== Proteome of untreated human LS174T colon cancer cells (1 to 374 of 5986) ==

LS174T is a human colorectal adenocarcinoma cell line with goblet-cell-like, mucin-producing features. These are untreated cells serving as the control in a study of a red seaweed (Hypnea musciformis) extract. Whole-cell lysates were digested and measured by data-independent label-free mass spectrometry.

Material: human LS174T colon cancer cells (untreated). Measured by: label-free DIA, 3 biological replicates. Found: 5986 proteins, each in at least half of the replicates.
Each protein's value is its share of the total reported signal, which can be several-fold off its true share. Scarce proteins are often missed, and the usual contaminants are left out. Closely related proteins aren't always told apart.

* GAPDH	2.4%
* H2AX	1.9%
* H4C1	1.5%
* PPIA	1.4%
* H3-3A	1.3%
* ACTB/ACTG1	1.2%
* TUBB4A/TUBB/TUBB4B/…	1.1%
* KRT8	0.98%
* TUBA4A/TUBA1C	0.9%
* H1-4/H1-3/H1-2	0.81%
* ENO1	0.74%
* HSPA8	0.67%
* HNRNPA2B1	0.59%
* RPS8	0.55%
* EEF1A1	0.54%
* H2BC26	0.54%
* TUBA1C	0.51%
* KRT18	0.49%
* H2BC12/H2BC5/H2BC4/…	0.47%
* TRAP1	0.45%
* TUBAL3/TUBA4A/TUBA1C	0.45%
* PFN1	0.44%
* HSPD1	0.4%
* TUBB	0.4%
* HSPE1	0.38%
* RPL18	0.37%
* TPI1	0.37%
* RPL29	0.37%
* HSP90AB1	0.36%
* RPS3	0.36%
* LDHA	0.35%
* RPL4	0.33%
* NCL	0.33%
* HNRNPAB	0.33%
* NPM1	0.33%
* PKM	0.33%
* TXN	0.33%
* HSP90AA1	0.32%
* HNRNPK	0.31%
* PTGES3	0.3%
* EEF2	0.28%
* PHGDH	0.27%
* MIF	0.26%
* RPL23	0.26%
* PPIB	0.25%
* FASN	0.24%
* HNRNPC	0.24%
* RPL18A	0.24%
* ACAA2	0.24%
* RAN	0.23%
* HMGB1	0.23%
* STIP1	0.21%
* ALDOA	0.21%
* RPS14	0.21%
* PRDX1	0.21%
* TUBB4B	0.21%
* NME1/NME2	0.2%
* HNRNPU	0.2%
* RPL12	0.2%
* H3-7	0.2%
* RPS28	0.19%
* RPL7A	0.19%
* HSPA9	0.19%
* H2AC4/H2AC7/H2AC18/…	0.19%
* YBX1	0.19%
* CYCS	0.19%
* HNRNPH1	0.18%
* RPS6	0.18%
* CCT2	0.18%
* RPL13	0.18%
* CSTB	0.17%
* GSTP1	0.17%
* LDHB	0.17%
* CCT8	0.17%
* RPL32	0.16%
* RPL27A	0.16%
* CALR	0.16%
* HSPA5	0.16%
* GLS2	0.16%
* PDIA3	0.15%
* CACYBP	0.15%
* HSP90B1	0.15%
* HNRNPD	0.15%
* YWHAZ	0.15%
* PRDX5	0.15%
* MGST1	0.15%
* PGK1	0.15%
* SET	0.15%
* RPS18	0.15%
* CFL1	0.15%
* CS	0.15%
* PDIA6	0.15%
* SLC3A2	0.15%
* RPL6	0.15%
* TCP1	0.14%
* ATP1B1	0.14%
* PCBP2	0.14%
* RPS13	0.14%
* DPYSL2	0.14%
* RPL28	0.14%
* ANXA2	0.14%
* RPL13A	0.14%
* RPS27A	0.14%
* RPS4X	0.14%
* YWHAE	0.14%
* EEF1D	0.14%
* H1-0	0.14%
* ATP5F1A	0.14%
* RPS25	0.14%
* MDH2	0.13%
* EIF5A	0.13%
* SLC25A5/SLC25A4/SLC25A6	0.13%
* PRDX6	0.13%
* SFPQ	0.13%
* ATP1A1	0.13%
* HNRNPA3	0.13%
* TUBB6	0.13%
* P4HB	0.13%
* EEF1B2	0.13%
* RPS9	0.13%
* CCT3	0.13%
* RPLP0	0.13%
* RPSA	0.13%
* RACK1	0.12%
* PHB1	0.12%
* TRIM28	0.12%
* ATP5F1B	0.12%
* RPL14	0.12%
* CCT7	0.12%
* ACTG2/ACTA1	0.12%
* RPS19	0.12%
* NACA	0.12%
* RPS5	0.12%
* GDI2	0.12%
* PAICS	0.12%
* RPL30	0.12%
* FDFT1	0.12%
* HMGB2	0.12%
* RPS20	0.12%
* EZR	0.12%
* GPI	0.12%
* RPS11	0.12%
* SRSF7	0.11%
* ARF3/ARF1	0.11%
* PGAM1	0.11%
* TKT	0.11%
* PDIA4	0.11%
* MYH9	0.11%
* RPS16	0.11%
* RPS10	0.11%
* RPL35	0.11%
* LMNA	0.11%
* PCBP1	0.11%
* EEF1G	0.11%
* ADH5	0.11%
* NONO	0.11%
* C1QBP	0.11%
* NQO1	0.11%
* HSPA1A/HSPA1B	0.11%
* CLTCL1/CLTC	0.11%
* TUFM	0.11%
* HNRNPM	0.11%
* RPL36A	0.1%
* RPS2	0.1%
* IDH1	0.1%
* RPL19	0.1%
* RPL7	0.1%
* SYNCRIP	0.1%
* PA2G4	0.1%
* DDX5	0.1%
* EIF4A1	0.1%
* NARS1	0.1%
* CCT4	0.1%
* SLC7A5	0.099%
* YWHAB	0.099%
* PSMA1	0.099%
* RAB7A	0.098%
* PTMA	0.098%
* RPL34	0.098%
* RPS12	0.097%
* NME2P1/NME2	0.097%
* YWHAH	0.096%
* RPS7	0.096%
* XRCC6	0.096%
* AGR2	0.096%
* GSTO1	0.095%
* XRCC5	0.095%
* PEBP1	0.094%
* HMGA1	0.094%
* COX4I1	0.094%
* CLTC	0.093%
* RPS21	0.092%
* RPS24	0.092%
* RPL15	0.092%
* RPS3A	0.091%
* FKBP4	0.091%
* RPS17	0.09%
* ST13/ST13P4	0.09%
* ILF3	0.09%
* PTBP1	0.09%
* HMGCS1	0.089%
* BSG	0.089%
* VCP	0.088%
* RPL5	0.088%
* FDPS	0.088%
* IMMT	0.087%
* EIF4H	0.087%
* FUS	0.087%
* PRDX2	0.086%
* ANP32A	0.086%
* HDGF	0.086%
* PGD	0.085%
* EPCAM	0.085%
* SERBP1	0.085%
* PCNA	0.084%
* CYB5B	0.084%
* CLIC1	0.084%
* PHB2	0.083%
* SRSF1	0.083%
* SRSF3	0.083%
* CANX	0.082%
* ANXA1	0.082%
* ECH1	0.082%
* PRDX3	0.082%
* UBA1	0.082%
* RPL26/RPL26L1	0.082%
* PSMA7	0.081%
* PSMC1	0.081%
* SCD	0.081%
* UBE2L3	0.08%
* SLC25A3	0.08%
* CCT5	0.079%
* KRT19	0.079%
* RPL11	0.079%
* GANAB	0.079%
* PRPF19	0.078%
* RANBP1	0.078%
* ETFA	0.078%
* H2AC21	0.078%
* ACADM	0.078%
* NOP58	0.077%
* DDX39A/DDX39B	0.077%
* ACAT2	0.076%
* RPL27	0.076%
* RPS23	0.076%
* HNRNPF	0.075%
* FABP5	0.074%
* RPN2	0.074%
* RPS4Y1/RPS4X	0.074%
* SNRPGP15/SNRPG	0.074%
* MARCKSL1	0.073%
* ACTN4	0.073%
* RBMX/RBMXL1	0.073%
* VDAC1	0.072%
* RPL17	0.072%
* H2AZ1/H2AZ2	0.072%
* TALDO1	0.072%
* CTNNB1	0.071%
* RPL10	0.071%
* SPTBN1	0.071%
* GSTK1	0.07%
* NASP	0.07%
* SDHA	0.07%
* VAT1	0.07%
* CAPN1	0.069%
* DHX15	0.069%
* RSL1D1	0.069%
* PSMA6	0.069%
* LMNB1	0.069%
* GOT1	0.068%
* DUT	0.068%
* RPL3	0.068%
* RAB6A	0.068%
* SNRPB	0.068%
* EIF3B	0.067%
* TAGLN2	0.067%
* HSPA1L	0.066%
* PRMT1	0.066%
* UGDH	0.066%
* SARNP	0.066%
* ACLY	0.066%
* PPA1	0.065%
* EPRS1	0.064%
* RPS15A	0.064%
* SRP9	0.064%
* SLC12A2	0.064%
* SSB	0.064%
* MTHFD1	0.064%
* ARHGDIA	0.063%
* TARS1	0.063%
* GDI1/GDI2	0.063%
* CAND1	0.063%
* SHMT2	0.063%
* EIF4E	0.063%
* RBM39	0.063%
* EIF3G	0.063%
* RPS26	0.062%
* ALDH2	0.061%
* RPL8	0.061%
* FH	0.061%
* EIF4B	0.061%
* SRSF2	0.061%
* HNRNPUL2	0.06%
* MGST2	0.06%
* ATIC	0.06%
* HSD17B12	0.06%
* MDH1	0.06%
* G6PD	0.059%
* ITGB1	0.059%
* NAP1L1	0.059%
* HMGN1	0.059%
* VARS1	0.059%
* PRKCSH	0.058%
* RPL21	0.058%
* EIF2S1	0.058%
* ATP5PO	0.058%
* RPN1	0.058%
* PSMD2	0.058%
* MCM2	0.057%
* PSAT1	0.057%
* PPP6R2	0.056%
* IDH2	0.056%
* HSPA4	0.056%
* PDAP1	0.056%
* GART	0.056%
* TFRC	0.056%
* AIFM1	0.055%
* STT3B	0.055%
* PARP1	0.055%
* ALYREF	0.055%
* SH3BGRL3	0.055%
* ALDH1B1	0.055%
* AHNAK	0.054%
* DSTN	0.054%
* RHOC/RHOA	0.054%
* YWHAQ	0.054%
* CDC42	0.054%
* RPL10A	0.054%
* ACADVL	0.054%
* ILF2	0.053%
* SRRM2	0.053%
* G3BP1	0.053%
* ARF4	0.053%
* HNRNPUL1	0.053%
* ACTR3	0.053%
* RPL24	0.052%
* SND1	0.052%
* ACOT7	0.052%
* PABPC1	0.052%
* KPNB1	0.052%
* HNRNPR	0.052%
* STAT1	0.051%
* C11orf98	0.051%
* CAPZB	0.051%
* SNU13	0.051%
* TXNDC5	0.051%
* ATP2A2	0.051%
* LGALS4	0.05%
* HNRNPL	0.05%
* VIL1	0.05%
* BTF3	0.05%
* FLNA	0.05%
* FBLL1/FBL	0.05%
* SNRPD2	0.05%
* SRP14	0.05%
* VAPA	0.05%
* UGT1A6	0.05%
* CD81	0.05%
* GFPT1	0.049%
* DDX39B	0.049%
* HSD17B4	0.049%
* EIF2S2	0.049%
* API5	0.049%
* MCM5	0.049%

Glycolytic enzymes (GAPDH, ENO1, TPI1, LDHA, PKM), core histones, ribosomal proteins and chaperones dominate the top, as expected for a fast-growing cultured line. The simple-epithelium keratins KRT8 and KRT18 rank highly, consistent with the cells' epithelial origin, and PHGDH from serine synthesis also sits among the most abundant proteins.